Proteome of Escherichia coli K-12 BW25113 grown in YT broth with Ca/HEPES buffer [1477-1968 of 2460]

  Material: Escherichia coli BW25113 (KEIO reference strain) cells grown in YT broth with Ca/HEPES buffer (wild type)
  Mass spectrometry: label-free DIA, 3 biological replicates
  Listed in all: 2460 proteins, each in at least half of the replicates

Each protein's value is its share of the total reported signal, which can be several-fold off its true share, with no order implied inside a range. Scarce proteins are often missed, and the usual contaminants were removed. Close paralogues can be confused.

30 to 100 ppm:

| gene | name |
| --- | --- |
| aaaT | L-amino acid N-acetyltransferase AaaT |
| acpH | Acyl carrier protein phosphodiesterase |
| agaR | Putative aga operon transcriptional repressor |
| alaC | Glutamate-pyruvate aminotransferase AlaC |
| allE | (S)-ureidoglycine aminohydrolase |
| alr | Alanine racemase, biosynthetic |
| amiC | N-acetylmuramoyl-L-alanine amidase AmiC |
| ampD | 1,6-anhydro-N-acetylmuramyl-L-alanine amidase AmpD |
| ampE | Protein AmpE |
| anmK | Anhydro-N-acetylmuramic acid kinase |
| appA | Phytase AppA |
| argR | Arginine repressor |
| arnA | Bifunctional polymyxin resistance protein ArnA |
| asmA | Protein AsmA |
| atpC | ATP synthase epsilon chain |
| basR | Transcriptional regulatory protein BasR |
| bcsG | Cellulose biosynthesis protein BcsG |
| bioD2 | ATP-dependent dethiobiotin synthetase BioD 2 |
| bioH | Pimeloyl-[acyl-carrier protein] methyl ester esterase |
| birA | Bifunctional ligase/repressor BirA |
| bisC | Biotin sulfoxide reductase |
| bluF | Blue light- and temperature-regulated antirepressor BluF |
| btuR | Corrinoid adenosyltransferase |
| ccmE | Cytochrome c-type biogenesis protein CcmE |
| cheA | Chemotaxis protein CheA |
| cheY | Chemotaxis protein CheY |
| cmoB | tRNA U34 carboxymethyltransferase |
| cnoX | Chaperedoxin |
| cohE | Prophage repressor CohE |
| copA | Copper-exporting P-type ATPase |
| csdA | Cysteine desulfurase CsdA |
| csgB | Minor curlin subunit |
| cydD | Glutathione/L-cysteine transport system ATP-binding/permease protein CydD |
| cytR | HTH-type transcriptional repressor CytR |
| dauA | C4-dicarboxylic acid transporter DauA |
| deaD | ATP-dependent RNA helicase DeaD |
| dedA | Protein DedA |
| dedD | Cell division protein DedD |
| dgcJ | Probable diguanylate cyclase DgcJ |
| dgkA | Diacylglycerol kinase |
| dgt | Deoxyguanosinetriphosphate triphosphohydrolase |
| dicA | HTH-type transcriptional regulator DicA |
| dinG | ATP-dependent DNA helicase DinG |
| dmsA | Dimethyl sulfoxide reductase DmsA |
| dnaC | Replicative helicase loader DnaC |
| dnaE | DNA polymerase III subunit alpha |
| dnaG | DNA primase |
| dsbB | Disulfide bond formation protein B |
| dxr | 1-deoxy-D-xylulose 5-phosphate reductoisomerase |
| entE | Enterobactin synthase component E |
| envZ | Sensor histidine kinase EnvZ |
| eptB | Kdo(2)-lipid A phosphoethanolamine 7''-transferase |
| exbB | Biopolymer transport protein ExbB |
| exoX | Exodeoxyribonuclease 10 |
| fdoI | Formate dehydrogenase, cytochrome b556(fdo) subunit |
| fdx | 2Fe-2S ferredoxin |
| fecB | Fe(3+) dicitrate-binding periplasmic protein FecB |
| fepA | Ferrienterobactin receptor |
| fhuE | Hydroxamate siderophore receptor FhuE |
| fimC | Chaperone protein FimC |
| focA | Formate channel FocA |
| fucR | L-fucose operon activator |
| fumB | Fumarate hydratase class I, anaerobic |
| fumD | Fumarase D |
| gabP | Gamma-aminobutyric acid permease |
| galR | HTH-type transcriptional regulator GalR |
| garD | Galactarate dehydratase (L-threo-forming) |
| garL | 5-keto-4-deoxy-D-glucarate aldolase |
| gcvA | Glycine cleavage system transcriptional activator |
| ggaR | HTH-type transcriptional regulator GgaR |
| glcC | Glc operon transcriptional activator |
| glcE | Glycolate oxidase subunit GlcE |
| glnD | Bifunctional uridylyltransferase/uridylyl-removing enzyme |
| gltJ | Glutamate/aspartate import permease protein GltJ |
| glxK | Glycerate 3-kinase |
| gppA | Guanosine-5'-triphosphate,3'-diphosphate pyrophosphatase |
| guaD | Guanine deaminase |
| helD | DNA helicase IV |
| hemN | Oxygen-independent coproporphyrinogen III oxidase |
| hisI | Histidine biosynthesis bifunctional protein HisIE |
| hsdR | Type I restriction enzyme EcoKI endonuclease subunit |
| hsdS | Type I restriction enzyme EcoKI specificity subunit |
| hypB | Hydrogenase maturation factor HypB |
| hypE | Carbamoyl dehydratase HypE |
| iaaA | Isoaspartyl peptidase |
| ilvD | Dihydroxy-acid dehydratase |
| ilvI | Acetolactate synthase isozyme 3 large subunit |
| iscA | Iron-binding protein IscA |
| ispE | 4-diphosphocytidyl-2-C-methyl-D-erythritol kinase |
| ispH | 4-hydroxy-3-methylbut-2-enyl diphosphate reductase |
| kch | Voltage-gated potassium channel Kch |
| kduI | 4-deoxy-L-threo-5-hexosulose-uronate ketol-isomerase |
| kefC | Glutathione-regulated potassium-efflux system protein KefC |
| kup | Low affinity potassium transport system protein Kup |
| lacI | Lactose operon repressor |
| ldcA | Murein tetrapeptide carboxypeptidase |
| leuB | 3-isopropylmalate dehydrogenase |
| lolE | Lipoprotein-releasing system transmembrane protein LolE |
| lptC | Lipopolysaccharide export system protein LptC |
| lsrC | Autoinducer 2 import system permease protein LsrC |
| maa | Maltose O-acetyltransferase |
| macA | Macrolide export protein MacA |
| malG | Maltose/maltodextrin transport system permease protein MalG |
| mazG | Nucleoside triphosphate pyrophosphohydrolase |
| mdtF | Multidrug resistance protein MdtF |
| menD | 2-succinyl-5-enolpyruvyl-6-hydroxy-3-cyclohexene-1-carboxylate synthase |
| menF | Isochorismate synthase MenF |
| metL | Bifunctional aspartokinase/homoserine dehydrogenase 2 |
| mhpE | 4-hydroxy-2-oxovalerate aldolase |
| mhpF | Acetaldehyde dehydrogenase |
| mioC | Protein MioC |
| mlaE | Intermembrane phospholipid transport system permease protein MlaE |
| mlc | DNA-binding transcriptional repressor Mlc |
| mlrA | HTH-type transcriptional regulator MlrA |
| mmuM | Homocysteine S-methyltransferase |
| mngR | Mannosyl-D-glycerate transport/metabolism system repressor MngR |
| mnmC | tRNA 5-methylaminomethyl-2-thiouridine biosynthesis bifunctional protein MnmC |
| moaE | Molybdopterin synthase catalytic subunit |
| mpaA | Murein peptide amidase A |
| mprA | Transcriptional repressor MprA |
| mrdA | Peptidoglycan D,D-transpeptidase MrdA |
| mrdB | Peptidoglycan glycosyltransferase MrdB |
| msrB | Peptide methionine sulfoxide reductase MsrB |
| murF | UDP-N-acetylmuramoyl-tripeptide--D-alanyl-D-alanine ligase |
| murI | Glutamate racemase |
| mutL | DNA mismatch repair protein MutL |
| mutM | Formamidopyrimidine-DNA glycosylase |
| mutT | 8-oxo-dGTP diphosphatase |
| nadK | NAD kinase |
| nhaR | Transcriptional activator protein NhaR |
| nhoA | Arylamine N-acetyltransferase |
| nikR | Nickel-responsive regulator |
| nrdD | Anaerobic ribonucleoside-triphosphate reductase |
| nrdE | Ribonucleoside-diphosphate reductase 2 subunit alpha |
| nsrR | HTH-type transcriptional repressor NsrR |
| nth | Endonuclease III |
| nudK | GDP-mannose pyrophosphatase |
| orn | Oligoribonuclease |
| paaJ | 3-oxoadipyl-CoA/3-oxo-5,6-dehydrosuberyl-CoA thiolase |
| paaK | Phenylacetate-coenzyme A ligase |
| paaX | Transcriptional repressor PaaX |
| panE | 2-dehydropantoate 2-reductase |
| pdeR | Cyclic di-GMP phosphodiesterase PdeR |
| pdhR | Pyruvate dehydrogenase complex repressor |
| phnO | Aminoalkylphosphonate N-acetyltransferase |
| phoA | Alkaline phosphatase |
| phrB | Deoxyribodipyrimidine photo-lyase |
| pldB | Lysophospholipase L2 |
| potB | Spermidine/putrescine transport system permease protein PotB |
| potG | Putrescine transport ATP-binding protein PotG |
| prlF | Antitoxin PrlF |
| pspC | Phage shock protein C |
| pspE | Thiosulfate sulfurtransferase PspE |
| pspF | Psp operon transcriptional activator |
| ptrA | Protease 3 |
| puuA | Gamma-glutamylputrescine synthetase PuuA |
| puuB | Gamma-glutamylputrescine oxidoreductase |
| puuR | HTH-type transcriptional regulator PuuR |
| queA | S-adenosylmethionine:tRNA ribosyltransferase-isomerase |
| queC | 7-cyano-7-deazaguanine synthase |
| racR | DNA-binding transcriptional repressor RacR |
| rapZ | RNase adapter protein RapZ |
| rarA | Replication-associated recombination protein A |
| ratB | UPF0125 protein RatB |
| ravA | Regulatory ATPase RavA |
| rbn | Ribonuclease BN |
| rcnB | Nickel/cobalt homeostasis protein RcnB |
| rep | ATP-dependent DNA helicase Rep |
| rfaH | Transcription antitermination protein RfaH |
| rlmA | 23S rRNA (guanine(745)-N(1))-methyltransferase |
| rlmD | 23S rRNA (uracil(1939)-C(5))-methyltransferase RlmD |
| rlmG | Ribosomal RNA large subunit methyltransferase G |
| rlmM | Ribosomal RNA large subunit methyltransferase M |
| rluA | Dual-specificity RNA pseudouridine synthase RluA |
| rluE | Ribosomal large subunit pseudouridine synthase E |
| rnhA | Ribonuclease HI |
| rnlA | mRNA endoribonuclease toxin LS |
| rof | Protein rof |
| rpiR | HTH-type transcriptional regulator RpiR |
| rpoE | ECF RNA polymerase sigma-E factor |
| rppH | RNA pyrophosphohydrolase |
| rsfS | Ribosomal silencing factor RsfS |
| rsgA | Small ribosomal subunit biogenesis GTPase RsgA |
| rsmB | Ribosomal RNA small subunit methyltransferase B |
| rsmD | Ribosomal RNA small subunit methyltransferase D |
| rsmG | Ribosomal RNA small subunit methyltransferase G |
| rsmJ | Ribosomal RNA small subunit methyltransferase J |
| rsxG | Ion-translocating oxidoreductase complex subunit G |
| ruvA | Holliday junction branch migration complex subunit RuvA |
| sad | Succinate semialdehyde dehydrogenase [NAD(P)+] Sad |
| sapD | Putrescine export system ATP-binding protein SapD |
| sapF | Putrescine export system ATP-binding protein SapF |
| sbcB | Exodeoxyribonuclease I |
| secG | Protein-export membrane protein SecG |
| serB | Phosphoserine phosphatase |
| slmA | Nucleoid occlusion factor SlmA |
| smrB | Ribosome rescue factor SmrB |
| speC | Constitutive ornithine decarboxylase |
| speG | Spermidine N(1)-acetyltransferase |
| srlB | PTS system glucitol/sorbitol-specific EIIA component |
| sspB | Stringent starvation protein B |
| sufB | Iron-sulfur cluster assembly protein SufB |
| tam | Trans-aconitate 2-methyltransferase |
| tcyL | L-cystine transport system permease protein TcyL |
| thiL | Thiamine-monophosphate kinase |
| tmk | Thymidylate kinase |
| tolA | Tol-Pal system protein TolA |
| tonB | Protein TonB |
| trpA | Tryptophan synthase alpha chain |
| trpC | Tryptophan biosynthesis protein TrpCF |
| trxC | Thioredoxin 2 |
| tusD | Sulfurtransferase TusD |
| tusE | Sulfurtransferase TusE |
| ubiB | Probable protein kinase UbiB |
| ubiJ | Ubiquinone biosynthesis accessory factor UbiJ |
| ugpC | sn-glycerol-3-phosphate import ATP-binding protein UgpC |
| uidR | HTH-type transcriptional regulator UidR |
| ulaD | 3-keto-L-gulonate-6-phosphate decarboxylase UlaD |
| uspC | Universal stress protein C |
| uvrC | UvrABC system protein C |
| uxaA | Altronate dehydratase |
| waaA | 3-deoxy-D-manno-octulosonic acid transferase |
| waaC | Lipopolysaccharide heptosyltransferase 1 |
| waaG | Lipopolysaccharide glucosyltransferase WaaG |
| waaL | O-antigen ligase |
| wecB | UDP-N-acetylglucosamine 2-epimerase |
| wecG | UDP-N-acetyl-D-mannosaminuronic acid transferase |
| xseA | Exodeoxyribonuclease 7 large subunit |
| xylA | Xylose isomerase |
| xynR | HTH-type transcriptional regulator XynR |
| Y-FGCZCont00257 | zz_FGCZCont0256_P15252_REF_HEVBR blastpHomologue_1.0e-96 |
| yaeQ | Uncharacterized protein YaeQ |
| yafC | Uncharacterized HTH-type transcriptional regulator YafC |
| yafD | UPF0294 protein YafD |
| yagF | D-xylonate dehydratase YagF |
| yagH | Putative beta-xylosidase |
| yahJ | Uncharacterized protein YahJ |
| ybbA | Uncharacterized ABC transporter ATP-binding protein YbbA |
| ybcH | Uncharacterized protein YbcH |
| ybdK | Putative glutamate--cysteine ligase 2 |
| ybfF | Esterase YbfF |
| ybgA | Uncharacterized protein YbgA |
| ybhK | Putative gluconeogenesis factor |
| ybhP | Uncharacterized protein YbhP |
| ybjD | Uncharacterized protein YbjD |
| ybjS | Uncharacterized protein YbjS |
| ycaP | UPF0702 transmembrane protein YcaP |
| ycbZ | Putative Lon protease homolog |
| yceM | Putative oxidoreductase YceM |
| ycfH | Uncharacterized metal-dependent hydrolase YcfH |
| ycgL | Protein YcgL |
| ycgR | Flagellar brake protein YcgR |
| ychJ | UPF0225 protein YchJ |
| yciA | Acyl-CoA thioester hydrolase YciA |
| yciC | UPF0259 membrane protein YciC |
| yciN | Protein YciN |
| ycjF | UPF0283 membrane protein YcjF |
| ycjX | Ras-like GTPase YcjX |
| ydcK | Uncharacterized acetyltransferase YdcK |
| ydeN | Uncharacterized sulfatase YdeN |
| ydiY | Uncharacterized protein YdiY |
| yeaO | Uncharacterized protein YeaO |
| yecR | Uncharacterized protein YecR |
| yedE | Probable transporter YedE |
| yegH | UPF0053 protein YegH |
| yehX | Glycine betaine uptake system ATP-binding protein YehX |
| yeiQ | Uncharacterized oxidoreductase YeiQ |
| yeiR | Zinc chaperone YeiR |
| yejA | Uncharacterized protein YejA |
| yfaZ | Outer membrane protein YfaZ |
| yfcL | Uncharacterized protein YfcL |
| yfeC | Uncharacterized protein YfeC |
| yfeD | Uncharacterized protein YfeD |
| yfiB | Putative lipoprotein YfiB |
| ygaP | Thiosulfate sulfurtransferase YgaP |
| ygfF | Uncharacterized oxidoreductase YgfF |
| yheS | Probable ATP-binding protein YheS |
| yhfZ | Uncharacterized protein YhfZ |
| yhhA | Uncharacterized protein YhhA |
| yiaJ | DNA-binding transcriptional repressor YiaJ |
| yibH | Inner membrane protein YibH |
| yicH | AsmA family protein YicH |
| yieP | Uncharacterized HTH-type transcriptional regulator YieP |
| yiiQ | Uncharacterized protein YiiQ |
| yjaH | Uncharacterized protein YjaH |
| yjbD | Uncharacterized protein YjbD |
| yjbQ | UPF0047 protein YjbQ |
| yjiM | Putative dehydratase subunit YjiM |
| yjjU | Uncharacterized protein YjjU |
| ynaE/ydfK | Uncharacterized protein YnaE |
| ynjB | Protein YnjB |
| yoaB | RutC family protein YoaB |
| yoaE | UPF0053 inner membrane protein YoaE |
| ypdB | Transcriptional regulatory protein YpdB |
| yphA | Inner membrane protein YphA |
| yqjI | Transcriptional regulator YqjI |
| yrfF | Putative membrane protein IgaA homolog |
| ytfB | Cell division protein YtfB |
| ytfE | Iron-sulfur cluster repair protein YtfE |

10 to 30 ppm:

| gene name | name |
| --- | --- |
| acrR | HTH-type transcriptional regulator AcrR |
| ade | Adenine deaminase |
| alkA | DNA-3-methyladenine glycosylase 2 |
| amiA | N-acetylmuramoyl-L-alanine amidase AmiA |
| amiD | N-acetylmuramoyl-L-alanine amidase AmiD |
| araC | Arabinose operon regulatory protein |
| araG | Arabinose import ATP-binding protein AraG |
| basS | Sensor protein BasS |
| bdcR | HTH-type transcriptional repressor BdcR |
| betI | HTH-type transcriptional regulator BetI |
| bluR | HTH-type transcriptional repressor BluR |
| cdh | CDP-diacylglycerol pyrophosphatase |
| chbB | PTS system N,N'-diacetylchitobiose-specific EIIB component |
| clcA | H(+)/Cl(-) exchange transporter ClcA |
| cmoM | tRNA 5-carboxymethoxyuridine methyltransferase |
| cobT | Nicotinate-nucleotide--dimethylbenzimidazole phosphoribosyltransferase |
| csrD | RNase E specificity factor CsrD |
| cyaY | Iron-sulfur cluster assembly protein CyaY |
| cysA | Sulfate/thiosulfate import ATP-binding protein CysA |
| dam | DNA adenine methylase |
| dbpA | ATP-dependent RNA helicase DbpA |
| dcm | DNA-cytosine methyltransferase |
| dcuR | Transcriptional regulatory protein DcuR |
| ddpX | D-alanyl-D-alanine dipeptidase |
| deoR | Deoxyribose operon repressor |
| dgcQ | Probable diguanylate cyclase DgcQ |
| djlA | Co-chaperone protein DjlA |
| dmlA | D-malate dehydrogenase [decarboxylating] |
| dmlR | HTH-type transcriptional regulator DmlR |
| dmsB | Anaerobic dimethyl sulfoxide reductase chain B |
| dnaQ | DNA polymerase III subunit epsilon |
| dtpB | Dipeptide and tripeptide permease B |
| edd | Phosphogluconate dehydratase |
| efeB | Deferrochelatase |
| entC | Isochorismate synthase EntC |
| envC | Murein hydrolase activator EnvC |
| epmB | L-lysine 2,3-aminomutase |
| eutB | Ethanolamine ammonia-lyase large subunit |
| eutM | Bacterial microcompartment shell protein EutM |
| fhlA | Formate hydrogenlyase transcriptional activator FhlA |
| fhuC | Iron(3+)-hydroxamate import ATP-binding protein FhuC |
| flgE | Flagellar hook protein FlgE |
| frlR | Probable fructoselysine utilization operon transcriptional repressor |
| ftsI | Peptidoglycan D,D-transpeptidase FtsI |
| ftsK | DNA translocase FtsK |
| fucU | L-fucose mutarotase |
| galS | HTH-type transcriptional regulator GalS |
| garK | Glycerate 2-kinase |
| glcD | Glycolate oxidase subunit GlcD |
| glcF | Glycolate oxidase iron-sulfur subunit |
| gloC | Hydroxyacylglutathione hydrolase GloC |
| glrR | Transcriptional regulatory protein GlrR |
| glsA1 | Glutaminase 1 |
| gltK | Glutamate/aspartate import permease protein GltK |
| gph | Phosphoglycolate phosphatase |
| grxA | Glutaredoxin 1 |
| gudD | Glucarate dehydratase |
| hdfR | HTH-type transcriptional regulator HdfR |
| hemD | Uroporphyrinogen-III synthase |
| hemF | Oxygen-dependent coproporphyrinogen-III oxidase |
| hipA | Serine/threonine-protein kinase toxin HipA |
| hisH | Imidazole glycerol phosphate synthase subunit HisH |
| holA | DNA polymerase III subunit delta |
| hslR | Heat shock protein 15 |
| htrL | Protein HtrL |
| hybO | Hydrogenase-2 small chain |
| iclR | Transcriptional repressor IclR |
| idi | Isopentenyl-diphosphate Delta-isomerase |
| ilvA | L-threonine dehydratase biosynthetic IlvA |
| ilvN | Acetolactate synthase isozyme 1 small subunit |
| kdpE | KDP operon transcriptional regulatory protein KdpE |
| kduD | 2-dehydro-3-deoxy-D-gluconate 5-dehydrogenase |
| kefF | Glutathione-regulated potassium-efflux system ancillary protein KefF |
| leuC | 3-isopropylmalate dehydratase large subunit |
| lgt | Phosphatidylglycerol--prolipoprotein diacylglyceryl transferase |
| livK | Leucine-specific-binding protein |
| lpxK | Tetraacyldisaccharide 4'-kinase |
| lysA | Diaminopimelate decarboxylase |
| lysC | Lysine-sensitive aspartokinase 3 |
| mcbR | HTH-type transcriptional regulator McbR |
| mdoB | Phosphoglycerol transferase I |
| metI | D-methionine transport system permease protein MetI |
| mltC | Membrane-bound lytic murein transglycosylase C |
| mnaT | L-amino acid N-acyltransferase MnaT |
| mntH | Divalent metal cation transporter MntH |
| mocA | Molybdenum cofactor cytidylyltransferase |
| mqsA | Antitoxin MqsA |
| mrcA | Penicillin-binding protein 1A |
| mscK | Mechanosensitive channel MscK |
| nanK | N-acetylmannosamine kinase |
| nanT | Sialic acid transporter NanT |
| narU | Nitrate/nitrite transporter NarU |
| narX | Nitrate/nitrite sensor protein NarX |
| ogt | Methylated-DNA--protein-cysteine methyltransferase |
| paaG | 1,2-epoxyphenylacetyl-CoA isomerase |
| paaZ | Bifunctional protein PaaZ |
| pabA | Aminodeoxychorismate synthase component 2 |
| paoB | Aldehyde oxidoreductase FAD-binding subunit PaoB |
| pdeB | Probable cyclic di-GMP phosphodiesterase PdeB |
| pdeN | Probable cyclic di-GMP phosphodiesterase PdeN |
| pgsA | CDP-diacylglycerol--glycerol-3-phosphate 3-phosphatidyltransferase |
| phnP | Phosphoribosyl 1,2-cyclic phosphate phosphodiesterase |
| phoQ | Sensor protein PhoQ |
| plsC | 1-acyl-sn-glycerol-3-phosphate acyltransferase |
| plsX | Phosphate acyltransferase |
| pqiC | Intermembrane transport lipoprotein PqiC |
| priA | Replication restart protein PriA |
| priC | Replication restart protein PriC |
| pxpA | 5-oxoprolinase subunit A |
| pxpB | 5-oxoprolinase subunit B |
| rbbA | Ribosome-associated ATPase |
| recG | ATP-dependent DNA helicase RecG |
| recJ | Single-stranded-DNA-specific exonuclease RecJ |
| recR | Recombination protein RecR |
| rhmD | L-rhamnonate dehydratase |
| rmuC | DNA recombination protein RmuC |
| rnd | Ribonuclease D |
| rpoH | RNA polymerase sigma factor RpoH |
| rspR | HTH-type transcriptional repressor RspR |
| rtcB | RNA-splicing ligase RtcB |
| ruvC | Crossover junction endodeoxyribonuclease RuvC |
| sdiA | Regulatory protein SdiA |
| sfsA | Sugar fermentation stimulation protein A |
| smrA | Probable DNA endonuclease SmrA |
| spoT | Bifunctional (p)ppGpp synthase/hydrolase SpoT |
| srkA | Stress response kinase A |
| tauA | Taurine-binding periplasmic protein |
| tcdA | tRNA threonylcarbamoyladenosine dehydratase |
| topB | DNA topoisomerase 3 |
| treR | HTH-type transcriptional regulator TreR |
| tsaC | Threonylcarbamoyl-AMP synthase |
| tus | DNA replication terminus site-binding protein |
| ubiC | Chorismate pyruvate-lyase |
| uhpA | Transcriptional regulatory protein UhpA |
| ulaR | HTH-type transcriptional regulator UlaR |
| uppP | Undecaprenyl-diphosphatase |
| waaJ | Lipopolysaccharide 1,2-glucosyltransferase |
| waaQ | Lipopolysaccharide heptosyltransferase 3 |
| waaU | Putative lipopolysaccharide heptosyltransferase 4 |
| wecA | Undecaprenyl-phosphate alpha-N-acetylglucosaminyl 1-phosphate transferase |
| xseB | Exodeoxyribonuclease 7 small subunit |
| yafJ | Putative glutamine amidotransferase YafJ |
| yagE | Putative 2-dehydro-3-deoxy-D-gluconate aldolase YagE |
| yahG | Uncharacterized protein YahG |
| ybgC | Acyl-CoA thioester hydrolase YbgC |
| ybhF | Probable multidrug ABC transporter ATP-binding protein YbhF |
| ybhS | Probable multidrug ABC transporter permease YbhS |
| ybiV | Sugar phosphatase YbiV |
| ybjT | Putative NAD(P)-binding protein YbjT |
| ycaR | UPF0434 protein YcaR |
| yccT | UPF0319 protein YccT |
| ycgM | Oxaloacetate tautomerase YcgM |
| yciW | Uncharacterized protein YciW |
| ydbL | Probable chaperone-like protein YdbL |
| ydgD | Uncharacterized serine protease YdgD |
| ydhR | Putative monooxygenase YdhR |
| ydjG | NADH-specific methylglyoxal reductase |
| ydjJ | Uncharacterized zinc-type alcohol dehydrogenase-like protein YdjJ |
| yedK | Abasic site processing protein YedK |
| yeeA | Inner membrane protein YeeA |
| yfbV | UPF0208 membrane protein YfbV |
| yfdI | Uncharacterized protein YfdI |
| yffB | Protein YffB |
| yfjD | UPF0053 inner membrane protein YfjD |
| ygaC | Uncharacterized protein YgaC |
| ygbI | Uncharacterized HTH-type transcriptional regulator YgbI |
| ygeY | Uncharacterized protein YgeY |
| yggU | UPF0235 protein YggU |
| ygjH | tRNA-binding protein YgjH |
| yhdP | Intermembrane phospholipid transporter YhdP |
| yhfK | Uncharacterized protein YhfK |
| yhhM | Uncharacterized protein YhhM |
| yiaD | Probable lipoprotein YiaD |
| yiaG | Uncharacterized HTH-type transcriptional regulator YiaG |
| yibQ | Uncharacterized protein YibQ |
| yigA | Uncharacterized protein YigA |
| yigB | 5-amino-6-(5-phospho-D-ribitylamino)uracil phosphatase YigB |
| yjaG | Uncharacterized protein YjaG |
| yjbB | Putative inorganic phosphate export protein YjbB |
| yjcO | Sel1-repeat-containing protein YjcO |
| yjfP | Esterase YjfP |
| yjjG | Pyrimidine 5'-nucleotidase YjjG |
| yjjI | Uncharacterized protein YjjI |
| yjjJ | Toxin YjjJ |
| ynjH | Uncharacterized protein YnjH |
| yphC | Uncharacterized zinc-type alcohol dehydrogenase-like protein YphC |
| yphF | ABC transporter periplasmic-binding protein YphF |
| yqgE | UPF0301 protein YqgE |
| ytfK | Uncharacterized protein YtfK |
| zapA | Cell division protein ZapA |
| zapE | Cell division protein ZapE |
| zntB | Zinc transport protein ZntB |
| zur | Zinc uptake regulation protein |